GNAQ, Guanine nucleotide-binding protein G(q) subunit alpha, Homo sapiens (entries 1 to 291 of 874)

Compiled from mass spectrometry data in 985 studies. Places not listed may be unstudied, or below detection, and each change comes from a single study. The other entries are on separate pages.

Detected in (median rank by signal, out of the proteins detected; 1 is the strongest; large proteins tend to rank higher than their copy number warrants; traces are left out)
• Purkinje cells [no. 140 of 3400 (1 study)]
• temporal cortex [no. 230 of 4800 (2 studies, 190 to 280)]
• platelets [no. 220 of 3100 (7 studies, 110 to 280)]
• blood platelets [no. 230 of 2600 (4 studies, 210 to 300)]
• cerebellar white matter [no. 140 of 890 (1 study)]
• subplate [no. 140 of 830 (1 study)]
• spinal cord [no. 140 of 820 (1 study)]
• brainstem [no. 320 of 4000 (1 study)]
• iPSC-derived dopaminergic neurons [no. 480 of 8800 (1 study)]
• substantia nigra [no. 400 of 4800 (3 studies, 200 to 620)]
• parietal cortex [no. 370 of 3700 (1 study)]
• brain [no. 420 of 4700 (5 studies, 350 to 580)]
• occipital cortex [no. 400 of 3800 (1 study)]
• middle temporal gyrus [no. 370 of 3200 (1 study)]
• white matter [no. 300 of 2000 (6 studies, 210 to 1000)]
• CA1 region of hippocampus [no. 480 of 5300 (1 study)]
• sensorimotor cortex [no. 390 of 3200 (1 study)]
• cerebellum [no. 460 of 3700 (5 studies, 410 to 640)]
• entorhinal cortex [no. 540 of 4800 (1 study)]
• valve interstitial cells [no. 690 of 7600 (1 study)]
• cerebellar cortex [no. 270 of 1100 (2 studies, 120 to 420)]
• premotor cortex [no. 490 of 3700 (1 study)]
• temporal lobe [no. 500 of 3800 (1 study)]
• perirhinal cortex [no. 580 of 4900 (1 study)]
• striatum [no. 240 of 840 (1 study)]
• trigeminal ganglion [no. 410 of 2300 (1 study)]
• temporal artery [no. 570 of 4200 (1 study)]
• occipital artery [no. 580 of 4200 (1 study)]
• sputum [no. 450 of 2600 (1 study)]
• hippocampus [no. 580 of 4100 (4 studies, 450 to 590)]
• bile duct [no. 620 of 4600 (1 study)]
• high-grade glioma [no. 560 of 3500 (2 studies, 430 to 690)]
• pancreatic stroma [no. 440 of 2000 (1 study)]
• dentate gyrus [no. 700 of 4900 (1 study)]
• prefrontal cortex [no. 710 of 5000 (2 studies, 560 to 860)]
• cerebral cortex [no. 690 of 4600 (6 studies, 200 to 920)]
• iPSC-derived neurons [no. 860 of 6900 (5 studies, 350 to 1300)]
• mitral valve [no. 560 of 3000 (1 study)]
• frontal cortex [no. 630 of 3500 (6 studies, 410 to 780)]
• thoracic aorta [no. 880 of 6800 (1 study)]
• olfactory bulb [no. 600 of 3000 (2 studies, 500 to 690)]
• dorsal subventricular zone [no. 300 of 770 (1 study)]
• adipose tissue mast cells [no. 610 of 3000 (1 study)]
• iPSC-derived midbrain dopaminergic neurons [no. 920 of 6800 (2 studies, 700 to 1100)]
• medulla oblongata [no. 610 of 2900 (1 study)]
• endothelial cells [no. 750 of 4300 (1 study)]
• glioblastoma tumor [no. 640 of 3100 (1 study)]
• red blood cells [no. 260 of 520 (2 studies, 260 to 270)]
• midbrain organoids [no. 790 of 4400 (2 studies, 420 to 1200)]
• cortical neurons [no. 560 of 2200 (1 study)]
• pheochromocytoma cells [no. 730 of 3600 (1 study)]
• cortical organoids [no. 860 of 4900 (4 studies, 330 to 1000)]
• peripheral blood mononuclear cells [no. 980 of 6300 (3 studies, 670 to 1300)]
• blood neutrophils [no. 740 of 3500 (10 studies, middle half 580 to 810)]
• bone marrow mesenchymal stromal cells [no. 870 of 4800 (2 studies, 600 to 1100)]
• induced neurons [no. 960 of 5900 (5 studies, 510 to 3200)]
• motor cortex [no. 700 of 3000 (1 study)]
• endothelial colony forming cells [no. 1100 of 8300 (1 study)]
• thrombus [no. 540 of 1800 (2 studies, 380 to 700)]
• neutrophils [no. 730 of 3100 (4 studies, 540 to 1000)]
• amygdala [no. 550 of 1700 (1 study)]
• blood [no. 780 of 3400 (1 study)]
• infected red blood cells (Plasmodium falciparum with Homo sapiens) [no. 590 of 1900 (1 study)]
• liver endothelial cells [no. 1200 of 8400 (1 study)]
• glioblastoma [no. 890 of 4300 (6 studies, 450 to 4300)]
• colon submucosa/wall [no. 750 of 3000 (1 study)]
• cardiac endothelial cells [no. 1200 of 8400 (1 study)]
• blood outgrowth endothelial cells [no. 1300 of 8300 (1 study)]
• skin mast cells [no. 760 of 2900 (1 study)]
• cerebral organoids [no. 1100 of 5700 (8 studies, middle half 910 to 1200)]
• craniopharyngioma [no. 870 of 3600 (1 study)]
• myotubes [no. 890 of 3700 (2 studies, 340 to 1400)]
• lung endothelial cells [no. 1400 of 8500 (1 study)]
• BJ fibroblasts [no. 750 of 2500 (1 study)]
• kidney endothelial cells [no. 1400 of 8500 (1 study)]
• mature monocyte-derived dendritic cells (Homo sapiens with human herpesvirus 2) [no. 940 of 3800 (1 study)]
• pleura [no. 1100 of 5500 (1 study)]
• carotid atherosclerotic plaque [no. 840 of 3000 (2 studies, 680 to 1000)]
• seminal vesicle [no. 680 of 1800 (1 study)]
• aortic endothelial cells [no. 1200 of 6100 (2 studies, 1100 to 1400)]
• iPSC-derived endothelial cells [no. 1300 of 6700 (1 study)]
• iris [no. 840 of 2800 (1 study)]
• neural stem cells [no. 1500 of 8400 (2 studies)]
• urinary bladder [no. 1100 of 4600 (1 study)]
• glomeruli [no. 1000 of 3800 (2 studies, 880 to 1100)]
• LX-2 cells [no. 1400 of 7300 (2 studies, 1300 to 1500)]
• lateral ganglionic eminence [no. 450 of 770 (1 study)]
• NCI-H660 cells [no. 1600 of 9500 (1 study)]
• paraganglioma [no. 960 of 3500 (1 study)]
• brain endothelial cells [no. 1500 of 8500 (1 study)]
• cardiac fibroblasts [no. 1000 of 3900 (1 study)]
• dorsolateral prefrontal cortex [no. 890 of 2800 (1 study)]
• brown adipocytes [no. 930 of 3100 (1 study)]
• medulloblastoma tumor [no. 1500 of 8300 (1 study)]
• 3D bone model [no. 990 of 3300 (1 study)]
• bronchoalveolar lavage fluid [no. 760 of 2000 (3 studies, 380 to 1200)]
• astrocytes [no. 1300 of 5600 (1 study)]
• differentiated neural progenitor cells [no. 1300 of 5900 (1 study)]
• synovial fibroblasts [no. 1300 of 6000 (1 study)]
• HUVEC [no. 1500 of 7500 (4 studies, 1300 to 3100)]
• proximal tubular epithelial cells [no. 1400 of 6400 (1 study)]
• iPSC-derived midbrain progenitor cells [no. 1400 of 6700 (1 study)]
• OE19 cells [no. 1000 of 3200 (1 study)]
• KM12SM cells [no. 1500 of 6700 (1 study)]
• AML blasts [no. 1400 of 5800 (2 studies, 1100 to 1700)]
• dermal fibroblasts [no. 1400 of 5700 (9 studies, middle half 1200 to 1600)]
• monocyte-derived mature dendritic cells [no. 1100 of 3900 (1 study)]
• mature monocyte-derived dendritic cells [no. 1100 of 3800 (1 study)]
• glioblastoma stem cells [no. 900 of 2500 (1 study)]
• adrenal gland [no. 1500 of 6300 (3 studies, 810 to 1600)]
• 143B cells [no. 1200 of 4500 (1 study)]
• visceral adipose tissue [no. 890 of 2300 (3 studies, 640 to 960)]
• coronary artery smooth muscle cells [no. 1100 of 3600 (2 studies, 970 to 1300)]
• monocyte-derived mature dendritic cells (Homo sapiens with Human alphaherpesvirus 2) [no. 1200 of 3900 (1 study)]
• BT-20 cells [no. 1700 of 8100 (1 study)]
• iPSC-derived cortical neurons [no. 1400 of 5500 (2 studies, 1400 to 1500)]
• aortic valve [no. 1200 of 3800 (1 study)]
• differentiated SH-SY5Y cells [no. 700 of 1300 (1 study)]
• kidney tubules [no. 1400 of 5000 (1 study)]
• astrocytes (Homo sapiens with Human immunodeficiency virus 1 with Severe acute respiratory syndrome coronavirus 2) [no. 1500 of 5600 (1 study)]
• uterine fluid [no. 960 of 2400 (1 study)]
• hepatic stellate cells [no. 1600 of 6400 (1 study)]
• brain organoids (Homo sapiens with Oropouche virus) [no. 1400 of 5200 (1 study)]
• subcutaneous adipose tissue [no. 1100 of 3100 (4 studies, 670 to 2300)]
• astrocytes (Homo sapiens with Severe acute respiratory syndrome coronavirus 2) [no. 1500 of 5600 (1 study)]
• liver spheroids [no. 1500 of 5900 (1 study)]
• intermediate monocytes [no. 1300 of 4100 (1 study)]
• pancreatic β-like cell spheroids [no. 970 of 2400 (1 study)]
• gingival crevicular fluid (Homo sapiens with microbial community) [no. 1000 of 2500 (1 study)]
• monocyte-derived mature dendritic cells (Homo sapiens with Human alphaherpesvirus 1) [no. 1300 of 3900 (1 study)]
• medulloblastoma [no. 1800 of 7700 (2 studies, 1500 to 2000)]
• liver metastasis [no. 1700 of 7000 (1 study)]
• KM12C cells [no. 1700 of 6800 (1 study)]
• hCMEC/D3 cells [no. 1500 of 5500 (2 studies)]
• ARPE-19 cells [no. 1700 of 6600 (2 studies, 1400 to 1900)]
• iPSC-derived microglia [no. 1700 of 6700 (2 studies, 1500 to 1900)]
• adrenal medulla [no. 1000 of 2400 (1 study)]
• MEG-01 cells [no. 1800 of 7300 (2 studies, 1200 to 2400)]
• femoral artery [no. 1300 of 3600 (1 study)]
• adipose-derived stem cells [no. 1200 of 3100 (1 study)]
• amnion [no. 960 of 2100 (1 study)]
• skeletal muscle myotubes [no. 1200 of 3400 (2 studies)]
• SK-N-SH cells [no. 1200 of 3300 (1 study)]
• gingival fibroblasts (Homo sapiens with Human alphaherpesvirus 1) [no. 1500 of 5200 (1 study)]
• iPSC-derived cardiac cells [no. 1700 of 6800 (1 study)]
• colorectal adenoma [no. 1500 of 5200 (2 studies, 1400 to 1600)]
• retina [no. 1400 of 4100 (2 studies, 920 to 1800)]
• MOLT-4 cells [no. 1600 of 5600 (2 studies, 1200 to 1900)]
• intestinal epithelial cell monolayers [no. 1600 of 5500 (1 study)]
• SK-MEL-28 cells [no. 2200 of 11000 (1 study)]
• Mast97 cells [no. 2000 of 8700 (1 study)]
• colon goblet cells [no. 1800 of 6800 (1 study)]
• A549 cells (Homo sapiens with Simian adenovirus Y25 with Severe acute respiratory syndrome coronavirus 2) [no. 1700 of 6400 (1 study)]
• Jurkat cells [no. 1600 of 5300 (18 studies, middle half 1300 to 1800)]
• pancreatic tumor stroma [no. 950 of 1900 (1 study)]
• podocytes [no. 1200 of 2900 (1 study)]
• olfactory mucosa [no. 1300 of 3300 (1 study)]
• T-ALL cells [no. 1900 of 7500 (1 study)]
• epiretinal membrane [no. 740 of 1200 (1 study)]
• pancreatic neuroendocrine neoplasm [no. 1800 of 7000 (1 study)]
• keratinocytes [no. 1400 of 4000 (4 studies, 560 to 2100)]
• KCNR cells [no. 2100 of 8700 (1 study)]
• anus [no. 1100 of 2600 (1 study)]
• MAST109 cells [no. 2100 of 8700 (1 study)]
• semen [no. 950 of 1800 (1 study)]
• meningioma [no. 1000 of 2100 (1 study)]
• TEX cells [no. 1900 of 6800 (1 study)]
• SH-SY5Y cells [no. 2000 of 7500 (13 studies, middle half 1700 to 2100)]
• peripheral blood AML blasts [no. 1700 of 5500 (1 study)]
• SCC-25 cells [no. 1300 of 3300 (1 study)]
• HFFF-TERT fibroblasts (Homo sapiens with Vaccinia virus) [no. 1900 of 6900 (2 studies, 1100 to 2700)]
• mature monocyte-derived dendritic cells (Homo sapiens with human herpesvirus 1) [no. 1400 of 3800 (1 study)]
• peripheral blood leukemia cells [no. 1700 of 5600 (3 studies, 1700 to 2000)]
• PSN1 cells [no. 2200 of 8900 (1 study)]
• monocyte-derived macrophages [no. 1800 of 5700 (7 studies, 1100 to 2900)]
• HBLAK cells [no. 1100 of 2400 (1 study)]
• SK-N-SH cells (Homo sapiens with West Nile virus) [no. 1300 of 3200 (1 study)]
• H460 cells [no. 1900 of 6500 (1 study)]
• bone marrow mesenchymal stem cells [no. 1500 of 4000 (3 studies, 720 to 3800)]
• SK-OV-3 cells [no. 1600 of 4800 (3 studies, 1300 to 1700)]
• SaOS-2 cells [no. 1700 of 5400 (2 studies, 1500 to 1900)]
• bile [no. 1100 of 2000 (2 studies, 830 to 1300)]
• SK-N-SH cells (Homo sapiens with Japanese encephalitis virus) [no. 1300 of 3200 (1 study)]
• iPSC-derived cardiomyocytes [no. 1900 of 6200 (5 studies, 1700 to 3100)]
• frontal lobe [no. 1300 of 3000 (1 study)]
• skeletal muscle fibers [no. 1300 of 3200 (1 study)]
• kidney [no. 1400 of 3600 (6 studies, 740 to 2100)]
• skin [no. 1500 of 3700 (5 studies, 1100 to 2900)]
• tonsil [no. 1700 of 5000 (1 study)]
• infrarenal aorta [no. 1200 of 2300 (1 study)]
• macrophages [no. 1500 of 3600 (2 studies, 1100 to 1800)]
• iPSC-derived neural cells [no. 2200 of 8300 (1 study)]
• teratoma [no. 1400 of 3400 (1 study)]
• colon [no. 1600 of 4400 (5 studies, 1100 to 2600)]
• monocytes [no. 1400 of 3400 (2 studies, 1400 to 1500)]
• pluripotent stem cells [no. 1800 of 5600 (1 study)]
• breast tumor [no. 1700 of 4600 (5 studies, 1600 to 3300)]
• pancreatic islets [no. 1800 of 5200 (2 studies, 1700 to 1800)]
• RT-112 cells [no. 1200 of 2600 (1 study)]
• intestinal organoid monolayers (Homo sapiens with microbial community) [no. 1900 of 6300 (1 study)]
• fibroblasts (Homo sapiens with Human betaherpesvirus 5) [no. 2000 of 6900 (1 study)]
• lung alveoli [no. 1000 of 1700 (1 study)]
• telencephalic organoids [no. 1900 of 5900 (1 study)]
• ovarian carcinoma [no. 1600 of 4400 (1 study)]
• placenta barrier model [no. 2100 of 7000 (1 study)]
• placenta [no. 1200 of 2500 (1 study)]
• 1411H cells [no. 1100 of 2100 (1 study)]
• rectal cancer [no. 1600 of 4000 (1 study)]
• lung tumor [no. 1700 of 4700 (5 studies, 1200 to 3000)]
• bone marrow stromal stem cells [no. 1500 of 3700 (1 study)]
• neurons [no. 1900 of 5800 (1 study)]
• HFFF-TERT fibroblasts [no. 2100 of 6900 (2 studies, 1200 to 3000)]
• N/TERT-1 keratinocytes [no. 2100 of 6900 (1 study)]
• HFF-1 cells [no. 1900 of 5400 (3 studies, 1500 to 2800)]
• induced pluripotent stem cells [no. 2200 of 7300 (17 studies, middle half 1700 to 3300)]
• OECM-1 cells [no. 2100 of 6700 (1 study)]
• HaCaT cells [no. 1800 of 4900 (6 studies, 730 to 3200)]
• appendix [no. 1100 of 2000 (1 study)]
• muscle-tendon tissue [no. 1400 of 3000 (1 study)]
• glomerulus [no. 1100 of 1900 (3 studies, 990 to 1900)]
• Tig120 fibroblasts [no. 1500 of 3500 (1 study)]
• NCI-H292 cells [no. 2000 of 6000 (1 study)]
• microglia [no. 2200 of 7200 (1 study)]
• iPS cells [no. 1700 of 4300 (3 studies, 1500 to 2400)]
• Ewing sarcoma cells [no. 2200 of 7300 (1 study)]
• intrahepatic cholangiocarcinoma cell lines [no. 1300 of 2700 (1 study)]
• KM12 cells [no. 2100 of 6700 (1 study)]
• breast [no. 1300 of 2600 (5 studies, 810 to 2700)]
• bone marrow stromal cells [no. 1400 of 2800 (2 studies, 430 to 2300)]
• sperm [no. 1500 of 3600 (4 studies, 1100 to 4100)]
• VCaP cells [no. 2100 of 6300 (2 studies, 1500 to 2600)]
• meninges [no. 1300 of 2400 (1 study)]
• A375R cells [no. 2000 of 5600 (1 study)]
• iPSC-derived astrocytes [no. 2200 of 6900 (3 studies, 910 to 2400)]
• OCI-AML5 cells [no. 2000 of 5900 (1 study)]
• THP-1 cells [no. 2000 of 5900 (11 studies, middle half 1900 to 2700)]
• RPE1 cells [no. 1800 of 4600 (3 studies, 1600 to 2200)]
• HFFF-TERT fibroblasts (Homo sapiens with human cytomegalovirus) [no. 2000 of 5800 (1 study)]
• PeTa cells [no. 1600 of 3700 (1 study)]
• HFF-1 cells (Homo sapiens with Monkeypox virus) [no. 1500 of 3000 (1 study)]
• exocrine pancreas parenchyma [no. 2100 of 5900 (1 study)]
• kidney cortex [no. 1800 of 4600 (2 studies, 1700 to 2000)]
• amniotic fluid cells [no. 1300 of 2200 (2 studies, 770 to 1800)]
• carotid artery [no. 1300 of 2200 (1 study)]
• thyroid [no. 1300 of 2200 (1 study)]
• MCF10A cells [no. 2300 of 7300 (4 studies, 1500 to 3700)]
• pancreatic tumor epithelium [no. 1500 of 3200 (1 study)]
• organotypic epidermis [no. 2200 of 6700 (1 study)]
• iPSC-derived cardioids [no. 1900 of 4600 (1 study)]
• tumor [no. 2200 of 6200 (1 study)]
• KBM-7 cells [no. 2400 of 7500 (1 study)]
• adipocytes [no. 1700 of 3700 (2 studies, 1500 to 1900)]
• prostate [no. 1400 of 2500 (3 studies, 150 to 2400)]
• hepatocyte-like cells [no. 1600 of 3300 (1 study)]
• pancreatic tumor [no. 2000 of 5100 (4 studies, 1400 to 4400)]
• MOLM-13 cells [no. 2100 of 5800 (3 studies, 1500 to 2900)]
• stem cell-derived cardiomyocyte aggregates [no. 1800 of 4000 (1 study)]
• meibomian gland carcinoma cells [no. 1700 of 3800 (1 study)]
• granulosa cells [no. 1800 of 4000 (4 studies, 1700 to 2000)]
• fibroblasts [no. 2300 of 6800 (5 studies, 1700 to 2600)]
• leukemic stem/progenitor cells [no. 2500 of 7800 (1 study)]
• NB1 cells [no. 2600 of 8300 (2 studies, 1900 to 3200)]
• BT-474 cells [no. 2400 of 7300 (2 studies, 2200 to 2700)]
• skin-derived mast cells [no. 1800 of 4100 (1 study)]
• WM239A cells [no. 2400 of 7200 (1 study)]
• HSC-6 cells [no. 1600 of 3200 (1 study)]
• cholangiocytes [no. 2500 of 7500 (1 study)]
• lung [no. 1600 of 3400 (9 studies, middle half 1200 to 2200)]
• SNU-387 cells [no. 2300 of 6300 (2 studies, 1900 to 2700)]
• anterior lens capsule [no. 2100 of 5500 (1 study)]
• nasal mucosa [no. 1800 of 4000 (1 study)]
• cortical plate [no. 1400 of 2600 (1 study)]
• IMR-90 cells [no. 2500 of 7500 (1 study)]
• low-density neutrophils [no. 1600 of 3200 (1 study)]
• HFE145 cells [no. 1400 of 2400 (1 study)]
• CD34+ bone marrow cells [no. 1800 of 4100 (1 study)]
• iPSC-derived retinal pigment epithelium [no. 2500 of 7600 (1 study)]
• umbilical vein endothelial cells [no. 2200 of 5900 (3 studies, 2100 to 2300)]
• BE(2)-C cells [no. 2100 of 5400 (2 studies, 1900 to 2400)]
• olfactory neuroepithelial cells [no. 1600 of 2900 (1 study)]
• Flp-In T-REx 293 cells [no. 2600 of 8300 (1 study)]
• CHLA-266 cells [no. 1500 of 2700 (1 study)]
• iPSC-derived neuronal cells [no. 2500 of 7600 (1 study)]
• SK-N-BE(2)-C cells [no. 2000 of 4700 (1 study)]
• pluripotent stem cell-derived neurons [no. 1900 of 4100 (1 study)]
• glioma stem cells [no. 2400 of 7000 (3 studies, 1800 to 2800)]
• circulating osteoprogenitor cells [no. 1600 of 2900 (1 study)]
• lung microvascular endothelial cells [no. 2000 of 4600 (1 study)]
• T-REx-293 cells [no. 2800 of 8900 (1 study)]
• differentiated neurons [no. 1700 of 3200 (1 study)]
• KM12L4a cells [no. 2200 of 5600 (1 study)]